Targeted metabolite panel in pre-immunization serum of adult male Sprague Dawley rats

Serum was taken from adult male Sprague Dawley rats before they began a course of immunization with a vaccine candidate against methamphetamine, made from a methamphetamine-like hapten coupled to the carrier protein keyhole limpet hemocyanin. These baseline samples were later compared with bleeds from the same animals and from other vaccine groups. Metabolites were quantified with a commercial targeted kit that measures a fixed panel of amino acids, biogenic amines, acylcarnitines, phosphatidylcholines, lysophosphatidylcholines and sphingomyelins.

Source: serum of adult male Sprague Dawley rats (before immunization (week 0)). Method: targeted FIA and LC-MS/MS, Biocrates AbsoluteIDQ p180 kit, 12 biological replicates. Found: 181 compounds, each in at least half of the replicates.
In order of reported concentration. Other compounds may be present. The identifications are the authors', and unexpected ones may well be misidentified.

Alanine; Glutamine; Lysine; Glycine; Serine; Threonine; Proline; Glutamic acid; Leucine; Taurine; LPC 16:0; Arginine; Valine; Isoleucine; Tyrosine; LPC 18:0; Tryptophan.
Asparagine; Phenylalanine; Ornithine; Aspartic acid; PC 34:2; Histidine; Citrulline; Methionine; trans-4-Hydroxyproline; LPC 18:2; PC 36:2; PC 38:4; PC 36:4; LPC 18:1; LPC 20:4; Carnitine; Creatinine.
SM 34:0;O2; PC 34:1; SM 42:0;O2; PC 36:3; SM 42:1;O2; PC 38:6; Methionine sulfoxide; PC 38:5; PC 40:6; LPC 14:0; N-Acetylornithine; PC 36:1; PC 38:3; SM 40:1;O3; LPC 17:0; Serotonin; PC 32:0.
SM 40:3;O2; LPC 16:1; PC O-36:2; PC O-36:1; PC O-38:3; PC O-40:3; PC 34:3; Kynurenine; SM 42:1;O3; Spermidine; PC O-38:4; PC 36:5; CAR 2:0; PC O-36:4; SM 36:0;O2; PC 40:5; SM 34:1;O2.
PC O-38:5; PC O-38:2; PC O-40:4; 2-Aminoadipic acid; SM 40:2;O3; PC O-34:1; PC O-40:1; PC O-40:5; LPC 20:3; PC O-34:2; PC 36:0; PC O-38:1; PC 40:4; Putrescine; ADMA; SM 36:1;O2; PC 40:2.
PC O-42:5; PC O-40:6; PC O-36:5; PC O-38:0; PC O-42:1; PC O-40:2; PC O-38:6; PC 38:0; PC 32:1; PC 40:3; PC 38:1; SM 44:1;O2; PC O-36:3; LPC 24:0; PC 26:0; SM 32:1;O3; PC 32:2.
SM 34:1;O3; PC O-42:3; PC 30:0; PC O-34:0; PC O-42:2; PC O-42:0; CAR 3:0; PC O-32:1; PC 30:2; SM 44:0;O2; PC O-42:4; LPC 28:0; SM 38:2;O2; LPC 28:1; PC 42:4; PC 42:6; PC 42:2.
LPC 26:0; PC O-34:3; Histamine; PC 34:4; PC 40:1; LPC 26:1; PC 36:6; PC O-36:0; PC 42:0; Spermine; PC 24:0; PC 42:5; CAR 5:0; PC 28:1; CAR 16:0; PC O-44:3; PC 42:1.
CAR 4:0; CAR 18:1; CAR 5:0;OH or CAR 4:0;DC;Me; CAR 18:0; PC O-32:2; PC O-44:4; PC O-30:0; PC O-44:6; PC O-30:2; PC 32:3; PC O-44:5; PC O-30:1; DOPA; Carnosine; CAR 18:2; CAR 3:0;O2 or CAR 4:0;O; CAR 12:0;DC.
CAR 14:0; CAR 10:0; CAR 8:0; CAR 14:1; CAR 12:0; CAR 10:1; CAR 5:0;DC;Me; CAR 5:1; CAR 18:1;OH; CAR 12:1; CAR 16:1; CAR 6:0 or CAR 4:1;DC; CAR 16:0;OH; CAR 10:2; CAR 16:2;OH; CAR 3:0;OH; CAR 9:0.
CAR 16:1;OH; CAR 14:2; CAR 4:1; CAR 5:0;DC or CAR 6:0;OH; CAR 14:2;OH; CAR 3:1; CAR 6:1; CAR 5:1;DC; CAR 14:1;OH; CAR 16:2; CAR 7:0;DC.

Free amino acids dominate the panel, led by alanine, glutamine, lysine, glycine and serine, while lysophosphatidylcholine 16:0 is the most abundant lipid species and acylcarnitines other than free carnitine and acetylcarnitine fall near the bottom. The kit reports lipids as summed species by total carbon number and double bonds, so individual fatty acid compositions cannot be read from it, and only the predefined panel is covered.